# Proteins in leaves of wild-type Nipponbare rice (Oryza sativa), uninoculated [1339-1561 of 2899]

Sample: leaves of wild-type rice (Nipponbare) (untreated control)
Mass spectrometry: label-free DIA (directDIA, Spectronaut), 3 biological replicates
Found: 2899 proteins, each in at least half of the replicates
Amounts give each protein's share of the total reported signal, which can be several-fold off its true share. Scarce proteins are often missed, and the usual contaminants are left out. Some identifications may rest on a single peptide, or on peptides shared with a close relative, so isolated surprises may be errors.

LOC_Os11g03390 (FHA domain containing protein, expressed): 65 ppm; LOC_Os03g21600 (Expressed protein): 65 ppm; LOC_Os03g50510 (Threonine dehydratase): 65 ppm; GLB (Nitrogen regulatory protein P-II homolog): 65 ppm; ADF7 (Actin-depolymerizing factor 7): 65 ppm; LOC_Os11g04650 (Uncharacterized protein): 64 ppm; LOC_Os03g17450 (Expressed protein): 64 ppm; LOC_Os03g21720 (Os03g0335300 protein): 64 ppm; ERDJ3B (DnaJ protein ERDJ3B): 64 ppm; LOC_Os10g31000 (E2 ubiquitin-conjugating enzyme): 64 ppm; LOC_Os03g27190 (ICE-like protease p20 domain containing protein, expressed): 64 ppm; LOC_Os03g14890 (Mitochondrial import inner membrane translocase subunit Tim21): 64 ppm; LOC_Os03g02270 (Expressed protein): 64 ppm; LOC_Os03g25970 (KH domain-containing protein, putative, expressed): 64 ppm; NFYB2 (Nuclear transcription factor Y subunit B-2): 64 ppm; Os06g0617800 (Ribose-phosphate pyrophosphokinase 2, chloroplastic): 64 ppm; LOC_Os03g19990 (WD40-like Beta Propeller Repeat family protein, expressed): 64 ppm; LOC_Os11g07930 (Os11g0181800 protein): 64 ppm.
LOC_Os11g45908 (Retrotransposon protein, putative, unclassified): 64 ppm; GYRA (Probable DNA gyrase subunit A, chloroplastic/mitochondrial): 64 ppm; LOC_Os03g27370 (Phospholipase D): 63 ppm; GRF11 (Growth-regulating factor 11): 63 ppm; LOC_Os03g12030 (3-ketoacyl-CoA synthase): 63 ppm; RSZP21 (Serine/arginine-rich splicing factor RSZ21): 63 ppm; AMPD (Probable AMP deaminase): 63 ppm; LOC_Os03g15120 (Imidazole glycerol phosphate synthase hisHF): 63 ppm; LOC_Os12g31800 (Os12g0502200 protein): 63 ppm; LOC_Os11g34720 (Purple acid phosphatase): 63 ppm; LOC_Os03g38990 (DNA helicase): 63 ppm; SDH5 (Succinate dehydrogenase subunit 5, mitochondrial): 63 ppm; LOC_Os03g06720 (Expressed protein): 63 ppm; SCP26 (Serine carboxypeptidase-like 26): 63 ppm; LOGL7 (Probable cytokinin riboside 5'-monophosphate phosphoribohydrolase LOGL7): 63 ppm; LOC_Os03g38970 (Expressed protein): 63 ppm; LOC_Os03g40290 (Uncharacterized protein): 63 ppm; HCT2 (Hydroxycinnamoyltransferase 2): 63 ppm.
LOC_Os10g37630 (Os10g0520600 protein): 63 ppm; LOC_Os03g57290 (Cullin-4): 62 ppm; LOC_Os12g06670 (non-specific serine/threonine protein kinase): 62 ppm; Os04g0682050 (Anamorsin homolog 2): 62 ppm; LOC_Os03g19250 (4-coumarate--CoA ligase): 62 ppm; LOC_Os03g61050 (Defective in exine formation protein, putative, expressed): 62 ppm; LOC_Os03g48140 (Unconventional myosin heavy chain, putative, expressed): 62 ppm; Os07g0682400 (Zinc finger CCCH domain-containing protein 53): 62 ppm; LOC_Os12g29290 (NB-ARC domain containing protein, expressed): 62 ppm; Os09g0249900 (Ferredoxin-thioredoxin reductase catalytic chain, chloroplastic): 62 ppm; LOC_Os03g01920 (Expressed protein): 62 ppm; LOC_Os10g07200 (Hsp20/alpha crystallin family protein, expressed): 62 ppm; LOC_Os03g50450 (Atypical receptor-like kinase MARK, putative, expressed): 62 ppm; Os01g0624000 (Neutral ceramidase): 62 ppm; LOC_Os03g08860 (FH protein interacting protein FIP1, putative, expressed): 62 ppm; LOC_Os03g05710 (GCN5-related N-acetyltransferase, putative, expressed): 61 ppm; ACBP6 (Acyl-CoA-binding domain-containing protein 6): 61 ppm; LOC_Os10g40390 (GRAS family transcription factor containing protein, expressed): 61 ppm.
LOC_Os03g14690 (V-type proton ATPase subunit a): 61 ppm; LOC_Os11g33394 (Expressed protein): 61 ppm; Os02g0714600 (Ribose-phosphate pyrophosphokinase 4): 61 ppm; UGD5 (UDP-glucose 6-dehydrogenase 5): 61 ppm; LOC_Os10g22950 (Anther ethylene-upregulated protein ER1, putative, expressed): 61 ppm; LOC_Os03g53720 (non-specific serine/threonine protein kinase): 61 ppm; Os08g0117200 (Small ribosomal subunit protein uS15z): 61 ppm; Os09g0569400 (Cleavage and polyadenylation specificity factor subunit 2): 61 ppm; PUB12 (U-box domain-containing protein 12): 61 ppm; NAP1;1 (Nucleosome assembly protein 1;1): 61 ppm; Os08g0237200 (Probable mannose-1-phosphate guanylyltransferase 3): 60 ppm; LOC_Os10g35220 (KH domain containing protein, expressed): 60 ppm; PIOX (Alpha-dioxygenase PIOX): 60 ppm; UAM3 (UDP-arabinopyranose mutase 3): 60 ppm; LOC_Os03g14730 (Esterase, putative, expressed): 60 ppm; Os08g0117300 (Small ribosomal subunit protein uS15y): 60 ppm; LOC_Os03g46070 (p21 protein, putative, expressed): 60 ppm; FACE1 (CAAX prenyl protease 1 homolog): 60 ppm.
NMCP1B (Nuclear matrix constituent protein 1b): 59 ppm; Os03g0162200/Os03g0743400 (Probable histone H2A variant 1): 59 ppm; UROS (Uroporphyrinogen-III synthase, chloroplastic): 59 ppm; LOC_Os11g10980 (Pyruvate kinase): 59 ppm; LOC_Os11g40510 (Os11g0620100 protein): 59 ppm; LOC_Os12g07310 (Citrate binding protein, putative, expressed): 59 ppm; QS (Quinolinate synthase, chloroplastic): 59 ppm; LOC_Os10g17489 (Glycosyltransferase): 59 ppm; LOC_Os03g62600 (Os03g0843100 protein): 59 ppm; SKP1 (SKP1-like protein 1): 59 ppm; PDRP1 (Probable pyruvate, phosphate dikinase regulatory protein, chloroplastic): 59 ppm; LOC_Os10g19880 (Large secreted protein, putative, expressed): 59 ppm; LOC_Os03g55350 (Cucumisin-like serine protease, putative, expressed): 59 ppm; LOC_Os11g02610 (RPT2, putative, expressed): 59 ppm; USP (UDP-sugar pyrophosphorylase): 59 ppm; LOC_Os10g41820 (Dynamin-related protein 1C, putative, expressed): 59 ppm; Os09g0442300 (Oryzain gamma chain): 58 ppm; LOC_Os10g25320 (Translation initiation factor eIF2B subunit beta): 58 ppm.
SEC10 (Exocyst complex component 5): 58 ppm; Os10g0467600 (Eukaryotic translation initiation factor isoform 4E-2): 58 ppm; F3H-2 (Flavanone 3-dioxygenase 2): 58 ppm; APY2 (Probable apyrase 2): 58 ppm; LOC_Os11g12340 (NB-ARC domain, putative): 58 ppm; PDIL1-4 (Protein disulfide isomerase-like 1-4): 58 ppm; XAX1 (Beta-1,2-xylosyltransferease XAX1): 58 ppm; IDI2 (Methylthioribose-1-phosphate isomerase): 58 ppm; LOC_Os03g53310 (Emp24/gp25L/p24 family protein, expressed): 58 ppm; LOC_Os03g63910 (Pentatricopeptide, putative, expressed): 58 ppm; BGLU4 (Beta-glucosidase 4): 58 ppm; PDF1A (Peptide deformylase 1A, chloroplastic): 58 ppm; LOC_Os12g10320 (Os12g0204500 protein): 58 ppm; LOC_Os03g30790 (SPFH domain protein 2, putative, expressed): 58 ppm; APX3 (Probable L-ascorbate peroxidase 3, peroxisomal): 58 ppm; ERDJ2 (DnaJ protein ERDJ2): 58 ppm; OST3 (Probable dolichyl-diphosphooligosaccharide--protein glycosyltransferase subunit 3): 58 ppm; LOC_Os03g60100 (Large ribosomal subunit protein bL17c): 58 ppm.
LOC_Os12g06640 (Expressed protein): 57 ppm; LOC_Os11g09329 (Os11g0199700 protein): 57 ppm; Os08g0231400 (Germin-like protein 8-12): 57 ppm; Os05g0200100 (Thioredoxin-like 2, chloroplastic): 57 ppm; LOC_Os10g35060 (Ser/Thr protein phosphatase family protein, expressed): 57 ppm; PHOT1B (Phototropin-1B): 57 ppm; LOC_Os03g42900 (KH domain containing protein, expressed): 57 ppm; LOC_Os03g55030 (Glucosyl transferase, putative, expressed): 57 ppm; Os01g0270100 (Cysteine proteinase inhibitor 12): 57 ppm; LOC_Os03g61710 (Galactokinase, putative, expressed): 57 ppm; LOC_Os03g55270 (Os03g0760600 protein): 57 ppm; LOC_Os03g02610 (Glycosyl hydrolases family 16 protein, expressed): 57 ppm; SUT1 (Sucrose transport protein SUT1): 57 ppm; TRS130 (Trafficking protein particle complex II-specific subunit 130 homolog): 56 ppm; LOC_Os12g40490 (LIM domain-containing protein, putative, expressed): 56 ppm; Os05g0539400 (Beta-galactosidase 8): 56 ppm; FTSH5 (ATP-dependent zinc metalloprotease FTSH 5, mitochondrial): 56 ppm; SWI3C (SWI/SNF complex subunit SWI3C homolog): 56 ppm.
LOC_Os03g51140 (HEAT repeat family protein, expressed): 56 ppm; RGP1 (Ras-related protein RGP1): 56 ppm; ABCG42 (ABC transporter G family member 42): 56 ppm; LOC_Os12g06660 (Actin-7, putative, expressed): 56 ppm; PSD2 (Phosphatidylserine decarboxylase proenzyme 2): 56 ppm; Os09g0558000 (Probable protein phosphatase 2C 70): 56 ppm; LOC_Os03g03450 (anthranilate phosphoribosyltransferase): 56 ppm; LOC_Os03g52040 (Os03g0730400 protein): 56 ppm; LOC_Os03g22140 (Os03g0340700 protein): 56 ppm; LOC_Os03g52670 (GRAM domain containing protein, expressed): 56 ppm; BGLU1 (Beta-glucosidase 1): 56 ppm; LOC_Os10g29620 (non-specific serine/threonine protein kinase): 55 ppm; LOC_Os03g17900 (Hydrolase, alpha/beta fold family protein, expressed): 55 ppm; LOC_Os03g05320 ((RAP Annotation release2) Galactose-binding like domain containing protein): 55 ppm; Os02g0672600 (Probable N(6)-adenosine-methyltransferase MT-A70-like): 55 ppm; LOC_Os03g62790 (Pirin, putative, expressed): 55 ppm; BSK1-2 (Serine/threonine-protein kinase BSK1-2): 55 ppm; LOC_Os03g21810 (Insulinase containing protein, expressed): 55 ppm.
LOC_Os12g42210 (Protease Do-like 5, chloroplast, putative, expressed): 55 ppm; LOC_Os12g12470 (NADP-dependent oxidoreductase P1, putative, expressed): 55 ppm; LOC_Os12g39860 (adenine phosphoribosyltransferase): 55 ppm; LOC_Os03g49420 (HEAT repeat family protein, expressed): 55 ppm; LOC_Os10g27330 (Acyltransferase family protein, expressed): 55 ppm; LOC_Os10g41960 (Eukaryotic translation initiation factor 3 subunit B): 55 ppm; LOC_Os12g02589 (Hydrolase, alpha/beta fold family protein, putative, expressed): 54 ppm; LOC_Os10g39030 (Associated with HOX family protein, expressed): 54 ppm; AOX1C (Ubiquinol oxidase 1c, mitochondrial): 54 ppm; LOC_Os12g13460 (Os12g0236900 protein): 54 ppm; LOC_Os03g61740 (Sex determination protein tasselseed 2, putative, expressed): 54 ppm; LOC_Os11g05562 (40S ribosomal protein S25): 54 ppm; CDKC-2 (Cyclin-dependent kinase C-2): 54 ppm; LOC_Os11g36470 (ubiquitinyl hydrolase 1): 54 ppm; RFC4 (Replication factor C subunit 4): 54 ppm; Os04g0452000 (Probable protein phosphatase 2C 41): 54 ppm; LOC_Os11g03050 (ethanolamine-phosphate cytidylyltransferase): 54 ppm; LOC_Os03g05812 (Expressed protein): 54 ppm.
CYP75B3 (Flavonoid 3'-monooxygenase CYP75B3): 54 ppm; CLPB3 (Chaperone protein ClpB3, mitochondrial): 54 ppm; BGLU12 (Beta-glucosidase 12): 53 ppm; LOC_Os03g60939 (Dolichol-phosphate mannosyltransferase subunit 1): 53 ppm; PHT1-8 (Probable inorganic phosphate transporter 1-8): 53 ppm; LOC_Os10g42090 (NADH dehydrogenase [ubiquinone] 1 alpha subcomplex assembly factor 3): 53 ppm; TOR (Serine/threonine-protein kinase TOR): 53 ppm; PP2C13 (Probable protein phosphatase 2C member 13, mitochondrial): 53 ppm; 4CLL5 (4-coumarate--CoA ligase-like 5): 53 ppm; LOC_Os03g62180 (Receptor-like serine/threonine-protein kinase): 53 ppm; LOC_Os03g44660 (5'-nucleotidase): 53 ppm; LOC_Os11g39140 (tRNA synthetase, putative, expressed): 53 ppm; LOC_Os03g19560 (Os03g0308800 protein): 53 ppm; Os03g0711500 (Coatomer subunit alpha-2): 53 ppm; LOC_Os03g20640 (Expressed protein): 53 ppm; ADF4 (Actin-depolymerizing factor 4): 53 ppm; LOC_Os03g16230 (Os03g0269100 protein): 53 ppm; Os10g0516300 (Electron transfer flavoprotein-ubiquinone oxidoreductase, mitochondrial): 53 ppm.
Os06g0677700 (Zinc finger CCCH domain-containing protein 45): 53 ppm; Os03g0708600 (DEAD-box ATP-dependent RNA helicase 21): 53 ppm; LOC_Os03g62020 (Harpin-induced protein 1 containing protein): 53 ppm; ALN (Probable allantoinase): 53 ppm; Os01g0166100 (Probable staphylococcal-like nuclease CAN1): 52 ppm; BIP103 (Proton pump-interactor BIP103): 52 ppm; LOC_Os10g38970 (Expressed protein): 52 ppm; Os02g0194200 (Zinc finger CCCH domain-containing protein 14): 52 ppm; IRL5 (Plant intracellular Ras-group-related LRR protein 5): 52 ppm; CIN3 (Beta-fructofuranosidase, insoluble isoenzyme 3): 52 ppm; LOC_Os03g21080 (Guanine nucleotide exchange factor, putative, expressed): 52 ppm; Os10g0415800 (Acylamino-acid-releasing enzyme 2): 52 ppm; LOC_Os10g22070 (Glutathione S-transferase): 52 ppm; Os01g0926700 (Probable glucuronosyltransferase Os01g0926700): 52 ppm; SSII-1 (Soluble starch synthase 2-1, chloroplastic/amyloplastic): 52 ppm; LOC_Os03g06240 (YTH domain-containing family protein): 52 ppm; LOC_Os11g07910 (Transmembrane 9 superfamily member): 52 ppm; GER8 (Germin-like protein 1-3): 51 ppm.
LOC_Os03g40550 (PfkB-type carbohydrate kinase family protein, putative, expressed): 51 ppm; Os02g0219200 (Beta-galactosidase 4): 51 ppm; GDH3 (Glutamate dehydrogenase 3, mitochondrial): 51 ppm; Os09g0533400 (Lon protease homolog 2, peroxisomal): 51 ppm; LOC_Os03g10880 (Os03g0206700 protein): 51 ppm; Os01g0549400 (DEAD-box ATP-dependent RNA helicase 40): 51 ppm; Os03g0219700 (DEAD-box ATP-dependent RNA helicase 47B): 51 ppm; LOC_Os12g17900 (RING-type E3 ubiquitin transferase): 51 ppm; LOC_Os10g02240 (POT family protein, expressed): 51 ppm; Os06g0563300 (Serine/threonine protein phosphatase 2A 55 kDa regulatory subunit B alpha isoform): 51 ppm; LOC_Os12g40540 (Expressed protein): 51 ppm; LOC_Os03g57100 (Os03g0784400 protein): 51 ppm; LOC_Os11g13810 (Non-lysosomal glucosylceramidase): 51 ppm; LOC_Os03g28990 (von Willebrand factor type A domain containing protein, expressed): 50 ppm; CYP701A8 (Ent-sandaracopimaradiene 3-hydroxylase): 50 ppm; LOC_Os11g19810 (PWWP domain, putative): 50 ppm; LOC_Os11g41900 (1-acylglycerol-3-phosphate O-acyltransferase): 50 ppm; BASS4 (Probable sodium/metabolite cotransporter BASS4, chloroplastic): 50 ppm.
BAK1 (LRR receptor kinase BAK1): 50 ppm; LOC_Os11g36060 (Os11g0568600 protein): 50 ppm; LOC_Os03g63290 (Os03g0850000 protein): 50 ppm; LPR2 (Multicopper oxidase LPR1 homolog 2): 50 ppm; LOC_Os11g11890 (Protein kinase domain containing protein, expressed): 50 ppm; LOC_Os03g15930 (Ubiquitin thioesterase OTU): 50 ppm; LOC_Os03g30934 (UDP-N-acetylglucosamine transferase subunit ALG14): 50 ppm.